Arabidopsis thaliana At2g21860 (At2g21860/F7D8.18)

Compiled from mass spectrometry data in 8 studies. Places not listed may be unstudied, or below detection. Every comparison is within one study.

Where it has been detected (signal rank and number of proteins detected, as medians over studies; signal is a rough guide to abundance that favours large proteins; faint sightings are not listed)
whole plant [no. 3000 of 7500 (2 studies, 2900 to 3000)]
leaf [no. 2100 of 3100 (1 study)]
seedling [no. 3900 of 6500 (2 studies, 3400 to 4500)]

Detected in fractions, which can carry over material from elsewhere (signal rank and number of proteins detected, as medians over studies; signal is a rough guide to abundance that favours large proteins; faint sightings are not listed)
shoot, thylakoids [no. 770 of 2600 (1 study)]

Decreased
leaves of 28-day-old Arabidopsis thaliana plants; pNHP1 line vs wild type: 1.6x (n=3)
leaves of 28-day-old Arabidopsis thaliana plants; pNHP2 line vs wild type: 1.7x (n=3)
Arabidopsis thaliana plants; nitrogen starvation vs control with nitrogen, in atg7 knockout: quantified only in atg7 control (n=4)